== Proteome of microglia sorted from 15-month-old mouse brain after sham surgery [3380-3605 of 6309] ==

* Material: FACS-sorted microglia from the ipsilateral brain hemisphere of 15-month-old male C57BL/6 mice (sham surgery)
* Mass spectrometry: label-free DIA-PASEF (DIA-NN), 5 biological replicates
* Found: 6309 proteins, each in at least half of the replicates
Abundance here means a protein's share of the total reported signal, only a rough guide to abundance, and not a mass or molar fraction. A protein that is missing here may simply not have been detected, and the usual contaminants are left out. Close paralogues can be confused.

Secernin-3 (Scrn3) [Q3TMH2]: 35 ppm; Mediator of DNA damage checkpoint protein 1 (Mdc1) [Q5PSV9]: 35 ppm; Ufm1-specific protease 2 (Ufsp2) [Q99K23]: 35 ppm; Cullin-1 (Cul1) [Q9WTX6]: 35 ppm; U5 small nuclear ribonucleoprotein TSSC4 (Tssc4) [Q9JHE7]: 35 ppm; Pre-mRNA-processing factor 39 (Prpf39) [Q8K2Z2]: 35 ppm; Calcium-binding protein 39-like (Cab39l) [Q9DB16]: 35 ppm; Myocyte-specific enhancer factor 2D (Mef2d) [Q63943]: 35 ppm; Trafficking protein particle complex subunit 1 (Trappc1) [Q5NCF2]: 35 ppm; E3 ubiquitin-protein ligase RNF25 (Rnf25) [Q9QZR0]: 35 ppm.
Pericentriolar material 1 protein (Pcm1) [Q9R0L6]: 35 ppm; Adipose-secreted signaling protein (Adissp) [H7BXB9]: 35 ppm; Proteasome adapter and scaffold protein ECM29 (Ecpas) [Q6PDI5]: 35 ppm; DnaJ homolog subfamily C member 5 (Dnajc5) [P60904]: 35 ppm; Transmembrane protein 104 (Tmem104) [Q3TB48]: 35 ppm; Outer dense fiber protein 2 (Odf2) [A3KGV1]: 35 ppm; Solute carrier family 4 (anion exchanger), member 1, adaptor protein (Slc4a1ap) [E9Q585]: 35 ppm; Glutaryl-CoA dehydrogenase, mitochondrial (Gcdh) [Q60759]: 35 ppm; Atrial natriuretic peptide-converting enzyme (Corin) [Q9Z319]: 35 ppm; Zinc fingers and homeoboxes protein 1 (Zhx1) [P70121]: 35 ppm.
Mannose-1-phosphate guanylyltransferase regulatory subunit alpha (Gmppa) [Q922H4]: 35 ppm; RIKEN cDNA 1700017B05 gene (1700017B05Rik) [A0A1L1SUR6]: 35 ppm; Ribulose-phosphate 3-epimerase (Rpe) [Q8VEE0]: 35 ppm; Gamma-synuclein (Sncg) [Q9Z0F7]: 35 ppm; Tripartite motif-containing protein 3 (Trim3) [Q9R1R2]: 35 ppm; E3 ubiquitin-protein ligase TRIP12 (Trip12) [G5E870]: 35 ppm; Death domain-containing protein CRADD (Cradd) [O88843]: 35 ppm; Protein yippee-like 5 (Ypel5) [P62700]: 35 ppm; 2-oxoglutarate dehydrogenase-like, mitochondrial (Ogdhl) [B2RXT3]: 35 ppm; Small ribosomal subunit protein eS26 (Rps26) [P62855]: 35 ppm.
Ubiquitin-conjugating enzyme E2 R2 (Ube2r2) [Q6ZWZ2]: 35 ppm; Cytochrome P450 20A1 (Cyp20a1) [Q8BKE6]: 34 ppm; Glucose 1,6-bisphosphate synthase (Pgm2l1) [Q8CAA7]: 34 ppm; Protein flightless-1 homolog (Flii) [Q9JJ28]: 34 ppm; Probable cytosolic iron-sulfur protein assembly protein CIAO1 (Ciao1) [Q99KN2]: 34 ppm; Alpha-1,3-mannosyl-glycoprotein 4-beta-N-acetylglucosaminyltransferase A (Mgat4a) [Q812G0]: 34 ppm; Store-operated calcium entry-associated regulatory factor (Saraf) [Q8R3Q0]: 34 ppm; Protein ITPRID2 (Itprid2) [Q922B9]: 34 ppm; Influenza virus NS1A-binding protein homolog (Ivns1abp) [Q920Q8]: 34 ppm; DCC-interacting protein 13-alpha (Appl1) [Q8K3H0]: 34 ppm.
SWI/SNF-related matrix-associated actin-dependent regulator of chromatin subfamily D member 1 (Smarcd1) [Q61466]: 34 ppm; Tubulin-specific chaperone E (Tbce) [Q8CIV8]: 34 ppm; 28S rRNA (cytosine-C(5))-methyltransferase (Nop2) [Q922K7]: 34 ppm; RIKEN cDNA 9930111J21 gene 2 (9930111J21Rik2) [Q5SVP2]: 34 ppm; 5'-deoxynucleotidase HDDC2 (Hddc2) [Q3SXD3]: 34 ppm; Erbin (Erbin) [Q80TH2]: 34 ppm; Eosinophil peroxidase (Epx) [P49290]: 34 ppm; ADP-dependent glucokinase (Adpgk) [Q8VDL4]: 34 ppm; Nuclear transcription factor Y subunit alpha (Nfya) [P23708]: 34 ppm, found in 4 of 5; Protein CEBPZOS (Cebpzos) [Q8BTE5]: 34 ppm.
E3 ubiquitin-protein ligase makorin-1 (Mkrn1) [Q9QXP6]: 34 ppm; Ras-related protein Rab-12 (Rab12) [P35283]: 34 ppm; F-box only protein 4 (Fbxo4) [Q8CHQ0]: 34 ppm; 5730455P16Rik [J3KMQ6]: 34 ppm; PHD and RING finger domain-containing protein 1 (Phrf1) [A6H619]: 34 ppm; Rab3 GTPase-activating protein non-catalytic subunit (Rab3gap2) [Q8BMG7]: 34 ppm; Serine/threonine-protein kinase MARK2 (Mark2) [Q05512]: 34 ppm; B-cell lymphoma/leukemia 10 (Bcl10) [Q9Z0H7]: 34 ppm; Peptidyl-prolyl cis-trans isomerase F, mitochondrial (Ppif) [Q99KR7]: 34 ppm; Nurim (Nrm) [Q8VC65]: 34 ppm.
Extended synaptotagmin-2 (Esyt2) [Q3TZZ7]: 34 ppm; Reticulophagy regulator 1 (Retreg1) [Q8VE91]: 34 ppm; Required for meiotic nuclear division protein 1 homolog (Rmnd1) [Q8CI78]: 34 ppm; SPARC-like protein 1 (Sparcl1) [P70663]: 34 ppm; Ras GTPase-activating-like protein IQGAP1 (Iqgap1) [Q9JKF1]: 34 ppm; Galectin-related protein (Lgalsl) [Q8VED9]: 34 ppm; General transcription factor 3C polypeptide 1 (Gtf3c1) [Q8K284]: 34 ppm; Ran-binding protein 10 (Ranbp10) [Q6VN19]: 34 ppm; Glucocorticoid modulatory element-binding protein 2 (Gmeb2) [P58929]: 34 ppm; ADP-ribosylation factor-like protein 6-interacting protein 1 (Arl6ip1) [Q9JKW0]: 34 ppm.
Probable JmjC domain-containing histone demethylation protein 2C (Jmjd1c) [Q69ZK6]: 34 ppm; Gephyrin (Gphn) [Q8BUV3]: 34 ppm; B-cell receptor-associated protein 29 (Bcap29) [Q61334]: 34 ppm; Iron-sulfur clusters transporter ABCB7, mitochondrial (Abcb7) [Q61102]: 34 ppm; Lysophospholipase D GDPD1 (Gdpd1) [Q9CRY7]: 34 ppm; Protein NDRG3 (Ndrg3) [Q9QYF9]: 34 ppm; Dynactin subunit 6 (Dctn6) [Q9WUB4]: 34 ppm; Succinate dehydrogenase assembly factor 4, mitochondrial (Sdhaf4) [Q8BTE0]: 34 ppm; Multiple myeloma tumor-associated protein 2 homolog (Mmtag2) [Q99LX5]: 34 ppm; Alpha- and gamma-adaptin-binding protein p34 (Aagab) [Q8R2R3]: 34 ppm.
Integrator complex subunit 10 (Ints10) [Q8K2A7]: 34 ppm; WD repeat-containing protein 37 (Wdr37) [Q8CBE3]: 34 ppm; Mitochondrial import inner membrane translocase subunit Tim23 (Timm23) [Q9WTQ8]: 34 ppm; Beta-adrenergic receptor kinase 1 (Grk2) [Q99MK8]: 34 ppm; G patch domain-containing protein 8 (Gpatch8) [A2A6A1]: 34 ppm; ATP-binding cassette sub-family D member 1 (Abcd1) [P48410]: 34 ppm; Protein FAM162A (Fam162a) [Q9D6U8]: 34 ppm; Upstream-binding protein 1 (Ubp1) [Q811S7]: 34 ppm; Serine/threonine-protein kinase TAO3 (Taok3) [Q8BYC6]: 34 ppm; Geranylgeranyl transferase type-2 subunit alpha (Rabggta) [Q9JHK4]: 34 ppm.
Integrator complex assembly factor BRAT1 (Brat1) [Q8C3R1]: 34 ppm; Sulfotransferase 1A1 (Sult1a1) [P52840]: 34 ppm; Procollagen galactosyltransferase 1 (Colgalt1) [Q8K297]: 34 ppm; Serine/threonine-protein kinase MRCK beta (Cdc42bpb) [Q7TT50]: 34 ppm; E3 ubiquitin-protein ligase DTX3L (Dtx3l) [Q3UIR3]: 34 ppm; Splicing factor ESS-2 homolog (Ess2) [O70279]: 34 ppm; Acyl-coenzyme A thioesterase 9, mitochondrial (Acot9) [Q9R0X4]: 34 ppm; Ashwin (Q922M7): 34 ppm; Zinc finger X-chromosomal protein (Zfx) [P17012]: 34 ppm; Transient receptor potential cation channel subfamily V member 2 (Trpv2) [Q9WTR1]: 34 ppm.
ATP synthase subunit s, mitochondrial (Dmac2l) [Q9CRA7]: 34 ppm; NEDD8 ultimate buster 1 (Nub1) [P54729]: 34 ppm; Arf-GAP domain and FG repeat-containing protein 1 (Agfg1) [Q8K2K6]: 34 ppm; MICOS complex subunit Mic10 (Micos10) [Q7TNS2]: 33 ppm; Helicase-like transcription factor (Hltf) [Q6PCN7]: 33 ppm; Cullin-2 (Cul2) [Q9D4H8]: 33 ppm; Alpha-taxilin (Txlna) [Q6PAM1]: 33 ppm; Bromodomain PHD finger transcription factor (Bptf) [A2A654]: 33 ppm; Sorting nexin-15 (Snx15) [Q91WE1]: 33 ppm; Exocyst complex component 2 (Exoc2) [Q9D4H1]: 33 ppm.
Uncharacterized protein KIAA1143 homolog (Q8K039): 33 ppm; Transcriptional adapter 1 (Tada1) [Q99LM9]: 33 ppm; Tumor necrosis factor receptor type 1-associated DEATH domain protein (Tradd) [Q3U0V2]: 33 ppm; Gamma-tubulin complex component 2 (Tubgcp2) [Q921G8]: 33 ppm; Transcription factor 12 (Tcf12) [Q61286]: 33 ppm; Phosphorylase b kinase regulatory subunit beta (Phkb) [Q7TSH2]: 33 ppm; Trimethyllysine dioxygenase, mitochondrial (Tmlhe) [Q91ZE0]: 33 ppm; Mitotic deacetylase associated SANT domain protein (Mideas) [E9Q2I4]: 33 ppm; Ras-related protein Rab-7L1 (Rab29) [Q91YQ1]: 33 ppm; EH domain-containing protein 1 (Ehd1) [Q9WVK4]: 33 ppm.
CCAAT/enhancer-binding protein zeta (Cebpz) [P53569]: 33 ppm; Tumor protein p53-inducible protein 11 (Trp53i11) [Q4QQM4]: 33 ppm; Cleavage and polyadenylation specificity factor subunit 4 (Cpsf4) [Q8BQZ5]: 33 ppm; Copper chaperone for superoxide dismutase (Ccs) [Q9WU84]: 33 ppm; Plexin domain-containing protein 2 (Plxdc2) [Q9DC11]: 33 ppm; Protein FAM98A (Fam98a) [Q3TJZ6]: 33 ppm; Toll-like receptor 13 (Tlr13) [Q6R5N8]: 33 ppm; Vesicle-associated membrane protein 7 (Vamp7) [P70280]: 33 ppm; THAP domain-containing protein 11 (Thap11) [Q9JJD0]: 33 ppm; X-linked lymphocyte-regulated protein PM1 (Xlr) [P05531]: 33 ppm.
Caspase activity and apoptosis inhibitor 1 (Caap1) [Q8VDY9]: 33 ppm; Sp110 nuclear body protein (Sp110) [Q8BVK9]: 33 ppm; Selenide, water dikinase 2 (Sephs2) [P97364]: 33 ppm; Eukaryotic translation initiation factor 2A (Eif2a) [Q8BJW6]: 33 ppm; Dysbindin (Dtnbp1) [Q91WZ8]: 33 ppm; Ubiquitin-like protein 7 (Ubl7) [Q91W67]: 33 ppm; Kynurenine--oxoglutarate transaminase 3 (Kyat3) [Q71RI9]: 33 ppm; Transmembrane protein 230 (Tmem230) [Q8CIB6]: 33 ppm; YEATS domain-containing protein 4 (Yeats4) [Q9CR11]: 33 ppm; Phosphatidylinositol 3-kinase catalytic subunit type 3 (Pik3c3) [Q6PF93]: 33 ppm.
Sulfite oxidase, mitochondrial (Suox) [Q8R086]: 33 ppm; Serine hydrolase-like protein (Serhl) [Q9EPB5]: 33 ppm; CDK-activating kinase assembly factor MAT1 (Mnat1) [P51949]: 33 ppm; Phosphatidate cytidylyltransferase 2 (Cds2) [Q99L43]: 33 ppm; Oxaloacetate tautomerase FAHD1, mitochondrial (Fahd1) [Q8R0F8]: 33 ppm; Ribosyldihydronicotinamide dehydrogenase [quinone] (Nqo2) [Q9JI75]: 33 ppm; TGF-beta-activated kinase 1 and MAP3K7-binding protein 1 (Tab1) [Q8CF89]: 33 ppm; Copine-6 (Cpne6) [Q9Z140]: 33 ppm; Hematopoietically-expressed homeobox protein Hhex (Hhex) [P43120]: 33 ppm; Transcription initiation factor TFIID subunit 5 (Taf5) [Q8C092]: 33 ppm.
Iron-sulfur cluster transfer protein NUBPL (Nubpl) [Q9CWD8]: 33 ppm; CCR4-NOT transcription complex subunit 4 (Cnot4) [Q8BT14]: 33 ppm; FAD synthase (Flad1) [Q8R123]: 33 ppm; Protein mono-ADP-ribosyltransferase PARP12 (Parp12) [Q8BZ20]: 33 ppm; SUN domain-containing protein 1 (Sun1) [Q9D666]: 33 ppm; Large ribosomal subunit protein uL14m (Mrpl14) [Q9D1I6]: 33 ppm; Disintegrin and metalloproteinase domain-containing protein 17 (Adam17) [Q9Z0F8]: 33 ppm; Oligodendrocyte-myelin glycoprotein (Omg) [Q63912]: 33 ppm; Contactin-associated protein 1 (Cntnap1) [O54991]: 33 ppm; Uncharacterized protein CXorf38 homolog (Q8C5K5): 33 ppm.
T-cell acute lymphocytic leukemia protein 1 homolog (Tal1) [P22091]: 33 ppm; Large ribosomal subunit protein mL46 (Mrpl46) [Q9EQI8]: 33 ppm; STAM-binding protein (Stambp) [Q9CQ26]: 33 ppm; Sialoadhesin (Siglec1) [Q62230]: 33 ppm; Pyridoxine-5'-phosphate oxidase (Pnpo) [Q91XF0]: 33 ppm; GRIP and coiled-coil domain-containing protein 2 (Gcc2) [Q8CHG3]: 33 ppm; Phosphatidylserine lipase ABHD16A (Abhd16a) [Q9Z1Q2]: 33 ppm; Serpin B6 (Serpinb6) [Q60854]: 33 ppm; Golgin subfamily A member 7 (Golga7) [Q91W53]: 33 ppm; Transcriptional repressor CTCF (Ctcf) [Q61164]: 33 ppm.
E3 ubiquitin-protein ligase Rnf220 (Rnf220) [Q6PDX6]: 33 ppm; G protein pathway suppressor 2 (Gps2) [Q921N8]: 33 ppm; Protein tweety homolog 1 (Ttyh1) [Q9D3A9]: 33 ppm; Signal recognition particle receptor subunit alpha (Srpra) [Q9DBG7]: 32 ppm; Peroxisomal biogenesis factor 19 (Pex19) [Q8VCI5]: 32 ppm; Pseudouridylate synthase 1 homolog (Pus1) [Q9WU56]: 32 ppm; ADP-ribosylation factor-like protein 6-interacting protein 4 (Arl6ip4) [Q9JM93]: 32 ppm; Opioid growth factor receptor-like protein 1 (Ogfrl1) [Q8VE52]: 32 ppm; 1-phosphatidylinositol 4,5-bisphosphate phosphodiesterase gamma-1 (Plcg1) [Q62077]: 32 ppm; N-acetylgalactosaminyltransferase 7 (Galnt7) [Q80VA0]: 32 ppm.
Neuromodulin (Gap43) [P06837]: 32 ppm; B-cell CLL/lymphoma 9-like protein (Bcl9l) [Q67FY2]: 32 ppm; Metastasis-associated protein MTA1 (Mta1) [Q8K4B0]: 32 ppm; Alpha-1-syntrophin (Snta1) [Q61234]: 32 ppm; Cytochrome b (Mt-Cyb) [P00158]: 32 ppm; Histone acetyltransferase KAT7 (Kat7) [Q5SVQ0]: 32 ppm; Protein SSXT (Ss18) [Q62280]: 32 ppm; Copper homeostasis protein cutC homolog (Cutc) [Q9D8X1]: 32 ppm; Mitochondrial carrier homolog 1 (Mtch1) [Q791T5]: 32 ppm; [Pyruvate dehydrogenase (acetyl-transferring)] kinase isozyme 2, mitochondrial (Pdk2) [Q9JK42]: 32 ppm.
Adenylate kinase 4, mitochondrial (Ak4) [Q9WUR9]: 32 ppm; E3 ubiquitin-protein ligase CHIP (Stub1) [Q9WUD1]: 32 ppm; Kinesin-like protein KIF1C (Kif1c) [O35071]: 32 ppm; Protein AATF (Aatf) [Q9JKX4]: 32 ppm; Synaptic vesicle glycoprotein 2A (Sv2a) [Q9JIS5]: 32 ppm; E3 ubiquitin-protein ligase Jade-2 (Jade2) [Q6ZQF7]: 32 ppm; Solute carrier family 12 member 6 (Slc12a6) [Q924N4]: 32 ppm; Monoglyceride lipase (Mgll) [O35678]: 32 ppm; Protein ILRUN (Ilrun) [Q3TT38]: 32 ppm; Dipeptidyl peptidase 8 (Dpp8) [Q80YA7]: 32 ppm.
mRNA-decapping enzyme 1A (Dcp1a) [Q91YD3]: 32 ppm; General transcription factor 3C polypeptide 2 (Gtf3c2) [Q8BL74]: 32 ppm; Protein FAM107B (Fam107b) [Q3TGF2]: 32 ppm; BLOC-3 complex member HPS1 (Hps1) [O08983]: 32 ppm; 1-phosphatidylinositol 4,5-bisphosphate phosphodiesterase eta-1 (Plch1) [Q4KWH5]: 32 ppm, found in 3 of 5; Heat shock 70 kDa protein 4L (Hspa4l) [P48722]: 32 ppm; Iron-sulfur cluster assembly 1 homolog, mitochondrial (Isca1) [Q9D924]: 32 ppm; Sentrin-specific protease 7 (Senp7) [Q8BUH8]: 32 ppm; Caveolin-1 (Cav1) [P49817]: 32 ppm; Nuclear transcription factor Y subunit beta (Nfyb) [P63139]: 32 ppm.
Predicted gene, 49416 (Gm49416) [A0A087WRC2]: 32 ppm; Splicing regulator SDE2 (Sde2) [Q8K1J5]: 32 ppm; Actin-histidine N-methyltransferase (Setd3) [Q91WC0]: 32 ppm; T-complex protein 1 subunit zeta-2 (Cct6b) [Q61390]: 32 ppm, found in 3 of 5; Junctional adhesion molecule C (Jam3) [Q9D8B7]: 32 ppm; Ribosome quality control complex subunit NEMF (Nemf) [Q8CCP0]: 32 ppm; FYVE and coiled-coil domain-containing protein 1 (Fyco1) [Q8VDC1]: 32 ppm; Max-like protein X (Mlx) [O08609]: 32 ppm; N-acetylglucosamine-1-phosphodiester alpha-N-acetylglucosaminidase (Nagpa) [Q8BJ48]: 32 ppm; RNA-binding protein 4B (Rbm4b) [Q8VE92]: 32 ppm.
Zinc finger protein ZPR1 (Zpr1) [Q62384]: 32 ppm; ARF GTPase-activating protein GIT1 (Git1) [Q68FF6]: 32 ppm; Glucocorticoid modulatory element-binding protein 1 (Gmeb1) [Q9JL60]: 32 ppm; UBX domain-containing protein 6 (Ubxn6) [Q99PL6]: 32 ppm; Angio-associated migratory cell protein (Aamp) [J3QN89]: 32 ppm; Hexokinase HKDC1 (Hkdc1) [Q91W97]: 32 ppm.